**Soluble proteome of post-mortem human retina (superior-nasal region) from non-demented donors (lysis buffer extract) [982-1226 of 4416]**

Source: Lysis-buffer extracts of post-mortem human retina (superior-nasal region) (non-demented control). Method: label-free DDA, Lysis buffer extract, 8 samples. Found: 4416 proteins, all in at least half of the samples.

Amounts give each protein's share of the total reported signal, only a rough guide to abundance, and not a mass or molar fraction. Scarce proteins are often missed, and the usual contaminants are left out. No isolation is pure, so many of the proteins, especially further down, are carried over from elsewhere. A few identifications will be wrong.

gene	description	amount (ppm)	annotated_in
MAGI1	Membrane-associated guanylate kinase, WW and PDZ domain-containing protein 1	84	cell junction and tight junction
PPM1B	Protein phosphatase 1B	84	cytoplasm and cytosol
RDH5	Retinol dehydrogenase 5	84	endoplasmic reticulum
SERPINB9	Serpin B9	84	cytoplasm
STX1A	Syntaxin-1A	84	cytoplasmic vesicle and secretory vesicle
PSIP1	PC4 and SFRS1-interacting protein	84	nucleus
GBA1	Lysosomal acid glucosylceramidase	83	lysosome
PPM1A	Protein phosphatase 1A	83	nucleus and cytoplasm
NEO1	Neogenin	83	cell membrane
WNK2	Serine/threonine-protein kinase WNK2	83	cytoplasm and cell membrane
SF3A1	Splicing factor 3A subunit 1	83	nucleus
MYH10	Myosin-10	83	cell projection and lamellipodium
SLC3A2	Amino acid transporter heavy chain SLC3A2	83	apical cell membrane and cell membrane
SPRYD4	SPRY domain-containing protein 4	82	
CYB5R1	NADH-cytochrome b5 reductase 1	82	membrane
GMFB	Glia maturation factor beta	82	
PEX19	Peroxisomal biogenesis factor 19	82	cytoplasm and peroxisome
ARPC1A	Actin-related protein 2/3 complex subunit 1A	82	cytoplasm and cytoskeleton
DCAF8	DDB1- and CUL4-associated factor 8	82	nucleus and cytoplasm
ACYP1	Acylphosphatase-1	82	
MAP1S	Microtubule-associated protein 1S	82	nucleus and cytoplasm
DDX5	Probable ATP-dependent RNA helicase DDX5	82	nucleus and nucleolus
PSMD6	26S proteasome non-ATPase regulatory subunit 6	82	
ZNF428	Zinc finger protein 428	82	
BSN	Protein bassoon	82	cytoplasm and presynaptic active zone
ACAD8	Isobutyryl-CoA dehydrogenase, mitochondrial	81	mitochondrion
SRSF1	Serine/arginine-rich splicing factor 1	81	cytoplasm and nucleus
HABP2	Factor VII-activating protease	81	secreted
SRSF10	Serine/arginine-rich splicing factor 10	81	nucleus and cytoplasm
GPR158	Metabotropic glycine receptor	81	cell membrane and postsynaptic cell membrane
SCRN2	Secernin-2	81	
HEXA	Beta-hexosaminidase subunit alpha	81	lysosome
ACP1	Low molecular weight phosphotyrosine protein phosphatase	80	cytoplasm
HK2	Hexokinase-2	80	mitochondrion and cytoplasm
CD59	CD59 glycoprotein	80	cell membrane and secreted
GFUS	GDP-L-fucose synthase	80	
NAPG	Gamma-soluble NSF attachment protein	80	membrane and Golgi
EIF1AX	Eukaryotic translation initiation factor 1A, X-chromosomal	80	cytoplasm
EIF4H	Eukaryotic translation initiation factor 4H	80	cytoplasm and perinuclear region
CHMP6	Charged multivesicular body protein 6	80	endomembrane system and endosome membrane
CORO2B	Coronin-2B	80	cytoplasm and cytoskeleton
NDUFA9	NADH dehydrogenase [ubiquinone] 1 alpha subcomplex subunit 9, mitochondrial	80	mitochondrion
CFL2	Cofilin-2	79	nucleus and cytoplasm
DNAJC11	DnaJ homolog subfamily C member 11	79	mitochondrion
AMER2	APC membrane recruitment protein 2	79	cell membrane
DKK3	Dickkopf-related protein 3	79	secreted
KHDRBS1	KH domain-containing, RNA-binding, signal transduction-associated protein 1	79	nucleus and cytoplasm
PPP3CC	Serine/threonine-protein phosphatase 2B catalytic subunit gamma isoform	79	mitochondrion
CKAP4	Cytoskeleton-associated protein 4	79	endoplasmic reticulum and cell membrane
LARS1	Leucine--tRNA ligase, cytoplasmic	79	cytoplasm
XPOT	Exportin-T	78	nucleus and cytoplasm
LSM8	U6 snRNA-associated Sm-like protein LSm8	78	nucleus
EIF4A3	Eukaryotic initiation factor 4A-III	78	nucleus and cytoplasm
FKBP2	Peptidyl-prolyl cis-trans isomerase FKBP2	78	endoplasmic reticulum
ACOX1	Peroxisomal acyl-coenzyme A oxidase 1	78	peroxisome
GNAI2	Guanine nucleotide-binding protein G(i) subunit alpha-2	78	cytoplasm and cytoskeleton
NDUFA6	NADH dehydrogenase [ubiquinone] 1 alpha subcomplex subunit 6	78	mitochondrion
FCSK	L-fucose kinase	78	
GON7	EKC/KEOPS complex subunit GON7	78	nucleus
PFN2	Profilin-2	78	cytoplasm and cytoskeleton
CCDC90B	Coiled-coil domain-containing protein 90B, mitochondrial	77	mitochondrion
F2	Prothrombin	77	secreted and extracellular space
KPNB1	Importin subunit beta-1	77	cytoplasm and nucleus
APMAP	Adipocyte plasma membrane-associated protein	77	membrane
TPP1	Tripeptidyl-peptidase 1	77	lysosome and melanosome
PREPL	Prolyl endopeptidase-like	77	cytoplasm and cytosol
STX7	Syntaxin-7	77	early endosome membrane
ATP1B2	Sodium/potassium-transporting ATPase subunit beta-2	77	cell membrane
SF3B1	Splicing factor 3B subunit 1	77	nucleus
CD9	CD9 antigen	77	cell membrane and membrane
TST	Thiosulfate sulfurtransferase	77	mitochondrion
FLNB	Filamin-B	76	cytoplasm and cell cortex
AHSG	Alpha-2-HS-glycoprotein	76	secreted
SQOR	Sulfide:quinone oxidoreductase, mitochondrial	76	mitochondrion
ACLY	ATP-citrate synthase	76	cytoplasm and cytosol
ALPL	Alkaline phosphatase, tissue-nonspecific isozyme	76	cell membrane and extracellular vesicle membrane
SNPH	Syntaphilin	76	membrane and synapse
MEMO1	Protein MEMO1	76	
RAB1A	Ras-related protein Rab-1A	76	Golgi and endoplasmic reticulum
IQGAP1	Ras GTPase-activating-like protein IQGAP1	76	cell membrane and nucleus
ATP5ME	ATP synthase F(0) complex subunit e, mitochondrial	75	mitochondrion
GNPDA2	Glucosamine-6-phosphate deaminase 2	75	cytoplasm
PDXP	Chronophin	75	cytoplasm and cytosol
MSI2	RNA-binding protein Musashi homolog 2	75	cytoplasm
BZW2	eIF5-mimic protein 1	75	cytoplasm
VSNL1	Visinin-like protein 1	75	
CTPS2	CTP synthase 2	75	
SAE1	SUMO-activating enzyme subunit 1	75	nucleus
SDHB	Succinate dehydrogenase [ubiquinone] iron-sulfur subunit, mitochondrial	75	mitochondrion
YKT6	Synaptobrevin homolog YKT6	75	cytoplasm and cytosol
COPS4	COP9 signalosome complex subunit 4	75	cytoplasm and nucleus
NEFH	Neurofilament heavy polypeptide	75	cytoplasm and cytoskeleton
TPD52L2	Tumor protein D54	74	
DYNC1I2	Cytoplasmic dynein 1 intermediate chain 2	74	cytoplasm and cytoskeleton
SEPTIN2	Septin-2	74	cytoplasm and cytoskeleton
CNTNAP2	Contactin-associated protein-like 2	74	membrane and cell projection
PRKAR1A	cAMP-dependent protein kinase type I-alpha regulatory subunit	74	cell membrane
PGLS	6-phosphogluconolactonase	73	cytoplasm
EPRS1	Bifunctional glutamate/proline--tRNA ligase	73	cytoplasm and cytosol
FKBP3	Peptidyl-prolyl cis-trans isomerase FKBP3	73	nucleus
LETM1	Mitochondrial proton/calcium exchanger protein	73	mitochondrion
ELOC	Elongin-C	73	nucleus
CSDE1	Cold shock domain-containing protein E1	73	cytoplasm and stress granule
RABEP2	Rab GTPase-binding effector protein 2	73	cytoplasm and early endosome
TERF2IP	Telomeric repeat-binding factor 2-interacting protein 1	72	nucleus and cytoplasm
OXR1	Oxidation resistance protein 1	72	mitochondrion
RPS2	Small ribosomal subunit protein uS5	72	cytoplasm and nucleus
ADK	Adenosine kinase	72	nucleus and cytoplasm
RPS15A	Small ribosomal subunit protein uS8	72	cytoplasm and nucleus
CYC1	Cytochrome c1, heme protein, mitochondrial	72	mitochondrion
SFXN3	Sideroflexin-3	72	mitochondrion
CCS	Copper chaperone for superoxide dismutase	72	cytoplasm
PDE6A	Rod cGMP-specific 3',5'-cyclic phosphodiesterase subunit alpha	72	cell membrane and cell projection
RPLP1	Large ribosomal subunit protein P1	72	
ACTN1	Alpha-actinin-1	72	cytoplasm and cytoskeleton
ERH	Enhancer of rudimentary homolog	72	nucleus
HSPB8	Heat shock protein beta-8	71	cytoplasm and nucleus
UPF1	Regulator of nonsense transcripts 1	71	cytoplasm and p-body
TMED7	Transmembrane emp24 domain-containing protein 7	71	endoplasmic reticulum and Golgi
PPP1R2	Protein phosphatase inhibitor 2	71	
YAP1	Transcriptional coactivator YAP1	71	cytoplasm and nucleus
PHB2	Prohibitin-2	71	mitochondrion and cytoplasm
TIMM9	Mitochondrial import inner membrane translocase subunit Tim9	71	mitochondrion
ITIH5	Inter-alpha-trypsin inhibitor heavy chain H5	71	secreted
CPLX3	Complexin-3	70	synapse and cell membrane
SLC1A3	Excitatory amino acid transporter 1	70	cell membrane
PTGES3	Prostaglandin E synthase 3	70	cytoplasm
RPS20	Small ribosomal subunit protein uS10	70	cytoplasm
RRBP1	Ribosome-binding protein 1	70	endoplasmic reticulum
ARPC2	Actin-related protein 2/3 complex subunit 2	70	cytoplasm and cytoskeleton
AFM	Afamin	70	secreted
CPSF7	Cleavage and polyadenylation specificity factor subunit 7	70	nucleus and cytoplasm
PDAP1	28 kDa heat- and acid-stable phosphoprotein	70	
PIP4K2A	Phosphatidylinositol 5-phosphate 4-kinase type-2 alpha	69	cell membrane and nucleus
ADD3	Gamma-adducin	69	cytoplasm and cytoskeleton
PSMD3	26S proteasome non-ATPase regulatory subunit 3	69	
RANBP1	Ran-specific GTPase-activating protein	69	
ILF2	Interleukin enhancer-binding factor 2	69	nucleus and nucleolus
VAPA	Vesicle-associated membrane protein-associated protein A	69	endoplasmic reticulum and cell membrane
SYAP1	Synapse-associated protein 1	69	cytoplasm and perinuclear region
ATP5F1EP2	ATP synthase subunit epsilon-like protein, mitochondrial	69	mitochondrion
RPS18	Small ribosomal subunit protein uS13	69	cytoplasm
FLOT2	Flotillin-2	68	cell membrane and membrane
STX12	Syntaxin-12	68	endosome membrane and Golgi
WARS1	Tryptophan--tRNA ligase, cytoplasmic	68	cytoplasm
SYP	Synaptophysin	68	cytoplasmic vesicle and secretory vesicle
TXNDC12	Thioredoxin domain-containing protein 12	68	endoplasmic reticulum
HLA-A	HLA class I histocompatibility antigen, A alpha chain	68	cell membrane and endoplasmic reticulum
SYT1	Synaptotagmin-1	68	cytoplasmic vesicle and secretory vesicle membrane
BCAN	Brevican core protein	68	secreted and extracellular space
BCAM	Basal cell adhesion molecule	68	cell membrane
VPS26A	Vacuolar protein sorting-associated protein 26A	68	cytoplasm and endosome membrane
DCTN1	Dynactin subunit 1	68	cytoplasm and cytoskeleton
IGLL5	Immunoglobulin lambda-like polypeptide 5	68	secreted
MT1X	Metallothionein-1X	68	
FCGBP	IgGFc-binding protein	68	secreted
RTCA	RNA 3'-terminal phosphate cyclase	67	nucleus and nucleoplasm
KIF5B	Kinesin-1 heavy chain	67	cytoplasm and cytoskeleton
LRPPRC	Leucine-rich PPR motif-containing protein, mitochondrial	67	mitochondrion and nucleus
LSM4	U6 snRNA-associated Sm-like protein LSm4	67	nucleus
TPM2	Tropomyosin beta chain	67	cytoplasm and cytoskeleton
NENF	Neudesin	67	secreted and extracellular space
SNX1	Sorting nexin-1	67	endosome membrane and Golgi
SNRPD2	Small nuclear ribonucleoprotein Sm D2	67	cytoplasm and cytosol
CRYBA1	Beta-crystallin A3	66	
SF1	Splicing factor 1	66	nucleus
RPL13	Large ribosomal subunit protein eL13	66	cytoplasm
PTPN11	Tyrosine-protein phosphatase non-receptor type 11	66	cytoplasm and nucleus
ATP6V1G2	V-type proton ATPase subunit G 2	66	melanosome and cytoplasmic vesicle
PHYKPL	5-phosphohydroxy-L-lysine phospho-lyase	66	mitochondrion
RPS16	Small ribosomal subunit protein uS9	66	cytoplasm and nucleus
DYNC1LI1	Cytoplasmic dynein 1 light intermediate chain 1	66	cytoplasm and chromosome
TP53BP1	TP53-binding protein 1	66	nucleus and chromosome
NTM	Neurotrimin	65	cell membrane
RGR	RPE-retinal G protein-coupled receptor	65	membrane
WDR77	Methylosome protein WDR77	65	nucleus and cytoplasm
TMX1	Thioredoxin-related transmembrane protein 1	65	endoplasmic reticulum and mitochondrion
SSR4	Translocon-associated protein subunit delta	65	endoplasmic reticulum
RPS4X	Small ribosomal subunit protein eS4, X isoform	65	cytoplasm and nucleus
SORL1	Sortilin-related receptor	65	Golgi and endosome membrane
BCHE	Cholinesterase	65	secreted
JAM3	Junctional adhesion molecule C	65	cell membrane and cell junction
RPN1	Dolichyl-diphosphooligosaccharide--protein glycosyltransferase subunit 1	64	endoplasmic reticulum and melanosome
AHCYL2	Adenosylhomocysteinase 3	64	cytoplasm and microsome
ROM1	Rod outer segment membrane protein 1	64	photoreceptor inner segment membrane and photoreceptor outer segment membrane
HMGN5	High mobility group nucleosome-binding domain-containing protein 5	64	nucleus
CRYBA4	Beta-crystallin A4	64	
RPS19	Small ribosomal subunit protein eS19	64	cytoplasm and nucleus
NPC2	NPC intracellular cholesterol transporter 2	64	secreted and endoplasmic reticulum
NDUFV2	NADH dehydrogenase [ubiquinone] flavoprotein 2, mitochondrial	64	mitochondrion
SLC25A20	Mitochondrial carnitine/acylcarnitine carrier protein	63	mitochondrion
MDC1	Mediator of DNA damage checkpoint protein 1	63	nucleus and chromosome
PDE6B	Rod cGMP-specific 3',5'-cyclic phosphodiesterase subunit beta	63	membrane and cell projection
CADPS	Calcium-dependent secretion activator 1	63	synapse and cytoplasmic vesicle
RPL13A	Large ribosomal subunit protein uL13	63	cytoplasm
H2BC18	Histone H2B type 2-F	63	nucleus and chromosome
KGD4	Alpha-ketoglutarate dehydrogenase component 4	63	mitochondrion
CSNK2B	Casein kinase II subunit beta	63	nucleus
RPL18A	Large ribosomal subunit protein eL20	63	cytoplasm
TJP2	Tight junction protein 2	63	cell junction and adherens junction
LSM2	U6 snRNA-associated Sm-like protein LSm2	63	nucleus
SYNE1	Nesprin-1	63	nucleus and cytoplasm
LNPK	Endoplasmic reticulum junction formation protein lunapark	63	endoplasmic reticulum
ATP2A2	Sarcoplasmic/endoplasmic reticulum calcium ATPase 2	63	endoplasmic reticulum and sarcoplasmic reticulum membrane
SH3BGRL3	SH3 domain-binding glutamic acid-rich-like protein 3	63	cytoplasm and cytosol
DLAT	Dihydrolipoyllysine-residue acetyltransferase component of pyruvate dehydrogenase complex, mitochondrial	62	mitochondrion
TMED10	Transmembrane emp24 domain-containing protein 10	62	endoplasmic reticulum and Golgi
GALNT1	Polypeptide N-acetylgalactosaminyltransferase 1	62	Golgi and secreted
HSPG2	Basement membrane-specific heparan sulfate proteoglycan core protein	62	secreted and extracellular space
HMGA1	High mobility group protein HMG-I/HMG-Y	62	nucleus and chromosome
MAPRE2	Microtubule-associated protein RP/EB family member 2	62	cytoplasm and cytoskeleton
PGAM5	Serine/threonine-protein phosphatase PGAM5, mitochondrial	62	mitochondrion
HNRNPH2	Heterogeneous nuclear ribonucleoprotein H2	62	nucleus and nucleoplasm
MESD	LRP chaperone MESD	62	endoplasmic reticulum
GPD1	Glycerol-3-phosphate dehydrogenase [NAD(+)], cytoplasmic	62	cytoplasm
SERBP1	SERPINE1 mRNA-binding protein 1	62	cytoplasm and nucleus
ALYREF	THO complex subunit 4	62	nucleus and cytoplasm
RBM8A	RNA-binding protein 8A	62	nucleus and cytoplasm
GNB2	Guanine nucleotide-binding protein G(I)/G(S)/G(T) subunit beta-2	62	cytoplasm and perinuclear region
TACC1	Transforming acidic coiled-coil-containing protein 1	61	cytoplasm and nucleus
UGP2	UTP--glucose-1-phosphate uridylyltransferase	61	cytoplasm
NDUFS6	NADH dehydrogenase [ubiquinone] iron-sulfur protein 6, mitochondrial	61	mitochondrion
TIMP3	Metalloproteinase inhibitor 3	61	secreted and extracellular space
SPP1	Osteopontin	61	secreted
OPA1	Dynamin-like GTPase OPA1, mitochondrial	61	mitochondrion
LSM3	U6 snRNA-associated Sm-like protein LSm3	61	nucleus
ASPA	Aspartoacylase	61	cytoplasm and nucleus
PUF60	Poly(U)-binding-splicing factor PUF60	61	nucleus
AKR7A2	Aflatoxin B1 aldehyde reductase member 2	61	mitochondrion and Golgi
PRPF8	Pre-mRNA-processing-splicing factor 8	61	nucleus
CNP	2',3'-cyclic-nucleotide 3'-phosphodiesterase	61	membrane and melanosome
TOM1L2	TOM1-like protein 2	61	
SARS2	Serine--tRNA ligase, mitochondrial	61	mitochondrion
FARSB	Phenylalanine--tRNA ligase beta subunit	61	cytoplasm
CTNNB1	Catenin beta-1	60	cytoplasm and nucleus
CEND1	Cell cycle exit and neuronal differentiation protein 1	60	membrane
F13A1	Coagulation factor XIII A chain	60	cytoplasm and secreted
PSMC6	26S proteasome regulatory subunit 10B	60	cytoplasm and nucleus
GALE	UDP-glucose 4-epimerase	60	
KLC1	Kinesin light chain 1	60	cell projection and growth cone
SIPA1L1	Signal-induced proliferation-associated 1-like protein 1	60	cytoplasm and cytoskeleton
TSN	Translin	60	cytoplasm and nucleus
COX6C	Cytochrome c oxidase subunit 6C	60	mitochondrion
GPX4	Phospholipid hydroperoxide glutathione peroxidase GPX4	60	mitochondrion and cytoplasm
LAMC1	Laminin subunit gamma-1	59	secreted and extracellular space